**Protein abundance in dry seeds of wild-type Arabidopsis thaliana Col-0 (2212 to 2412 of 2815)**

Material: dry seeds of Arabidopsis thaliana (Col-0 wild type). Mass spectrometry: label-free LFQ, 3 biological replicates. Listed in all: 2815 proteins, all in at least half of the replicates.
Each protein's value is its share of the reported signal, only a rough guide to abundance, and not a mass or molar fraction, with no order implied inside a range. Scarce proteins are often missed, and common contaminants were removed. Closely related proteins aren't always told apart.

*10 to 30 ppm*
- 2ODDC23.1 Homoarginine-6-hydroxylase 2-ODD-C23.1
- ABCF3 ABC transporter F family member 3
- AHA4 ATPase 4, plasma membrane-type
- AKR2B Ankyrin repeat domain-containing protein 2B
- At1g09490 NAD-dependent epimerase/dehydratase domain-containing protein
- AT1G15140.1
- AT1G17210.1 IAP-like protein 1,ARABIDOPSIS IAP-LIKE PROTEIN
- At1g33590 Leucine-rich repeat (LRR) family protein
- At1g52600 Signal peptidase complex catalytic subunit SEC11
- At1g55160 WAS/WASL-interacting family protein
- At1g56580 SMALLER WITH VARIABLE BRANCHES
- At1g72880 AT1G72880 protein
- At1g74260 Probable phosphoribosylformylglycinamidine synthase, chloroplastic/mitochondrial
- AT1G74910.2 KONJAC 1
- At2g15860 DUF7798 domain-containing protein
- AT2G21270 ubiquitin fusion degradation 1
- At2g34740 Probable protein phosphatase 2C 28
- At2g40600 Appr-1-p processing enzyme family protein
- At3g03340 Uncharacterized protein At3g03340
- AT3G11070.1
- At3g12130 Zinc finger CCCH domain-containing protein 36
- At3g51730 Pulmonary surfactant-associated protein B
- At3g58600 Adaptin ear-binding coat-associated protein 1 NECAP-1
- At3g63540 Thylakoid lumenal 19 kDa protein, chloroplastic
- At4g02530 Thylakoid lumenal 16.5 kDa protein, chloroplastic
- AT4G15020.2
- At4g15930 Dynein light chain
- At4g27120 DDRGK domain-containing protein 1
- AT4G33360 farnesol dehydrogenase
- At4g36750 Probable NAD(P)H dehydrogenase (quinone) FQR1-like 2
- At4g37210 Tetratricopeptide SHNi-TPR domain-containing protein
- At5g13360 Auxin-responsive GH3 family protein
- At5g48960 HAD-superfamily hydrolase, subfamily IG, 5'-nucleotidase
- At5g49930 embryo defective 1441
- At5g50170 C2 and GRAM domain-containing protein At5g50170
- At5g53140 Probable protein phosphatase 2C 76
- AT5G56350.1
- At5g64030 Probable methyltransferase PMT26
- At5g66590 (thale cress) hypothetical protein
- ATG6 Beclin-1-like protein
- ATG7 Ubiquitin-like modifier-activating enzyme atg7
- atpE ATP synthase epsilon chain, chloroplastic
- CARA Carbamoyl phosphate synthase small chain, chloroplastic
- CDI Protein CDI
- ChlADR2 NADPH-dependent aldehyde reductase 2, chloroplastic
- CHY1 3-hydroxyisobutyryl-CoA hydrolase 1
- CLPR2 ATP-dependent Clp protease proteolytic subunit-related protein 2, chloroplastic
- CPFTSY Cell division protein FtsY homolog, chloroplastic
- CSP41B Chloroplast stem-loop binding protein of 41 kDa b, chloroplastic
- CYP26-2 Peptidyl-prolyl cis-trans isomerase CYP26-2, chloroplastic
- CYP71B26 Cytochrome P450 71B26
- CYP71B5 Cytochrome P450 71B5
- CYP76C1 Cytochrome P450 76C1
- CYT1 Mannose-1-phosphate guanylyltransferase 1
- DCD Bifunctional D-cysteine desulfhydrase/1-aminocyclopropane-1-carboxylate deaminase, mitochondrial
- DDB1B DNA damage-binding protein 1b
- DELTA-OAT Ornithine aminotransferase, mitochondrial
- DHAPRD Glycerol-3-phosphate dehydrogenase [NAD(+)] 1, chloroplastic
- DHNAT2 1,4-dihydroxy-2-naphthoyl-CoA thioesterase 2
- DJ1E DJ-1 protein homolog E
- EIF4G Eukaryotic translation initiation factor 4G
- ESM1 GDSL esterase/lipase ESM1
- FIM1 Fimbrin-1
- FTSZ2-1 Cell division protein FtsZ homolog 2-1, chloroplastic
- FUC1 Alpha-L-fucosidase 1
- GAMMA-ADR AP-1 complex subunit gamma-1
- GEP Probable glutamyl endopeptidase, chloroplastic
- GLL23 Inactive GDSL esterase/lipase-like protein 23
- GLO5 Glycolate oxidase 3
- GLU1 Ferredoxin-dependent glutamate synthase 1, chloroplastic/mitochondrial
- GOS12 Golgi SNAP receptor complex member 1-2
- GSTU17 Glutathione S-transferase U17
- HDA2 Histone deacetylase 2
- HIPP26 Heavy metal-associated isoprenylated plant protein 26
- HISN2 Histidine biosynthesis bifunctional protein hisIE, chloroplastic
- HSP15.7 15.7 kDa heat shock protein, peroxisomal
- HSP23.6 23.6 kDa heat shock protein, mitochondrial
- IDH6 Isocitrate dehydrogenase [NAD] catalytic subunit 6, mitochondrial
- ILL4/ILL5 IAA-amino acid hydrolase ILR1-like 4
- IMK2 Probably inactive leucine-rich repeat receptor-like protein kinase IMK2
- ISA3 Isoamylase 3, chloroplastic
- KAKU4 Protein KAKU4
- LRX4/LRX3 Leucine-rich repeat extensin-like protein 4
- LTPG6 Non-specific lipid transfer protein GPI-anchored 6
- MAP2B/MAP2A Methionine aminopeptidase 2B
- MOS11 Protein MODIFIER OF SNC1 11
- MPK6 Mitogen-activated protein kinase 6
- MSBP1 Membrane steroid-binding protein 1
- NAD-ME2 NAD-dependent malic enzyme 2, mitochondrial
- NDC1 Alternative NAD(P)H-ubiquinone oxidoreductase C1, chloroplastic/mitochondrial
- NET3A Protein NETWORKED 3A
- NRPB11 DNA-directed RNA polymerases II, IV and V subunit 11
- OTU5 OVARIAN TUMOR DOMAIN-containing deubiquitinating enzyme 5
- OVA6 Proline--tRNA ligase, chloroplastic/mitochondrial
- PDS5A Sister chromatid cohesion protein PDS5 homolog A
- PDV2 Plastid division protein PDV2
- PEX22 Peroxisome biogenesis protein 22
- PFD1 Prefoldin subunit 1
- PP2A4/PP2A3 Serine/threonine-protein phosphatase PP2A-4 catalytic subunit
- PPD6 PsbP domain-containing protein 6, chloroplastic
- PPOX2 Protoporphyrinogen oxidase 2, chloroplastic/mitochondrial
- PRP19A Pre-mRNA-processing factor 19 homolog 1
- PUB1 Probable ubiquitin conjugation factor E4
- RABD2A Ras-related protein RABD2a
- RD19A Cysteine protease RD19A
- REC2 Protein REDUCED CHLOROPLAST COVERAGE 2
- RFC2 Replication factor C subunit 2
- RPL35B Large ribosomal subunit protein uL29y
- RPL6 Large ribosomal subunit protein uL6c
- RPS10A Small ribosomal subunit protein eS10z
- rps4 Small ribosomal subunit protein uS4c
- rps7-A Small ribosomal subunit protein uS7cz/uS7cy
- SAE2 SUMO-activating enzyme subunit 2
- SBE2.1 1,4-alpha-glucan-branching enzyme 2-1, chloroplastic/amyloplastic
- SG1 protein SLOW GREEN 1, chloroplastic
- SHM2 Serine hydroxymethyltransferase 2, mitochondrial
- SKIP1 F-box protein SKIP1
- SNF4 Sucrose nonfermenting 4-like protein
- SOQ1 Protein SUPPRESSOR OF QUENCHING 1, chloroplastic
- SPP2 Probable sucrose-phosphatase 2
- SPT16 FACT complex subunit SPT16
- SRP14 Signal recognition particle 14 kDa protein
- SRP19 Signal recognition particle 19 kDa protein
- SSL3 Protein STRICTOSIDINE SYNTHASE-LIKE 3
- STT3B Dolichyl-diphosphooligosaccharide--protein glycosyltransferase subunit STT3B
- SYP61 Syntaxin-61
- TFCB Tubulin-folding cofactor B
- TIC55 Protein TIC 55, chloroplastic
- TKPR2 Tetraketide alpha-pyrone reductase 2
- TPR2 Topless-related protein 2
- TPS11 Probable alpha,alpha-trehalose-phosphate synthase [UDP-forming] 11
- TTL Uric acid degradation bifunctional protein TTL
- U2A' U2 small nuclear ribonucleoprotein A'
- UGE1 Bifunctional UDP-glucose 4-epimerase and UDP-xylose 4-epimerase 1
- UGT71B7 UDP-glycosyltransferase 71B7
- UGT71B8 UDP-glycosyltransferase 71B8
- UGT73C3 UDP-glycosyltransferase 73C3
- UGT74B1 UDP-glycosyltransferase 74B1
- VAC14 Protein VAC14 homolog
- VHA-a2 V-type proton ATPase subunit a2
- VPS26A Vacuolar protein sorting-associated protein 26A
- VTI12 Vesicle transport v-SNARE 12
- YKT61 VAMP-like protein YKT61

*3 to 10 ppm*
- ADNT1 Mitochondrial adenine nucleotide transporter ADNT1
- AHA10 ATPase 10, plasma membrane-type
- APS2 ATP sulfurylase 2
- ASG2 Protein ALTERED SEED GERMINATION 2
- ASN2/ASN3 Asparagine synthetase [glutamine-hydrolyzing] 2
- At1g36280 Adenylosuccinate lyase
- At1g43560 Thioredoxin Y2, chloroplastic
- AT1G60850.4
- At1g68070 RING-type E3 ubiquitin transferase
- At1g71350 At1g71350
- At2g01630 Glucan endo-1,3-beta-glucosidase 3
- At2g33840 Tyrosine--tRNA ligase 1, cytoplasmic
- At2g38770 EMBRYO DEFECTIVE 2765
- AT4G17420.1
- At5g11500 NFACT RNA-binding domain-containing protein
- At5g17010/At3g03090 D-xylose-proton symporter-like 2
- AT5G38660 ACCLIMATION OF PHOTOSYNTHESIS TO ENVIRONMENT
- ATJ2 Chaperone protein dnaJ 2
- CHR11/CHR17 ISWI chromatin-remodeling complex ATPase CHR11
- CPL3 RNA polymerase II C-terminal domain phosphatase-like 3
- CSN1 COP9 signalosome complex subunit 1
- DREB2D Dehydration-responsive element-binding protein 2D
- EMB2768 Tyrosine--tRNA ligase, chloroplastic/mitochondrial
- FATA2 Oleoyl-acyl carrier protein thioesterase 2, chloroplastic
- FTIP3 FT-interacting protein 3
- GET1 Protein GET1
- GLO2 Glycolate oxidase 2
- GRXS12 Monothiol glutaredoxin-S12, chloroplastic
- GSTU9 Glutathione S-transferase U9
- HLB1 Protein HLB1
- KIN11 SNF1-related protein kinase catalytic subunit alpha KIN11
- LA1 La protein 1
- LKR/SDH Alpha-aminoadipic semialdehyde synthase
- LON1 Lon protease homolog 1, mitochondrial
- MMT1 Methionine S-methyltransferase
- MPK4 Mitogen-activated protein kinase 4
- MSI1 Histone-binding protein MSI1
- MSI2 WD-40 repeat-containing protein MSI2
- NAD-ME1 NAD-dependent malic enzyme 1, mitochondrial
- NIT4 Bifunctional nitrilase/nitrile hydratase NIT4
- NUP1 Nuclear pore complex protein NUP1
- NUP93A Nuclear pore complex protein NUP93A
- P4H2 Prolyl 4-hydroxylase 2
- PABN1/PABN2 Polyadenylate-binding protein 1
- PAH1 Phosphatidate phosphatase PAH1
- PAH2 Phosphatidate phosphatase PAH2
- PATL2 Patellin-2
- PUMY Pseudouridine-5'-phosphate glycosidase
- PUX7 Plant UBX domain-containing protein 7
- SEC8 Exocyst complex component SEC8
- SKIP SNW/SKI-interacting protein
- SPMS Spermine synthase
- SRK2I/SRK2D Serine/threonine-protein kinase SRK2I
- TGD2 Protein TRIGALACTOSYLDIACYLGLYCEROL 2, chloroplastic
- UGE3 Bifunctional UDP-glucose 4-epimerase and UDP-xylose 4-epimerase 3
- UPL1 E3 ubiquitin-protein ligase UPL1
- UPL3 E3 ubiquitin-protein ligase UPL3
- VTC4 Inositol-phosphate phosphatase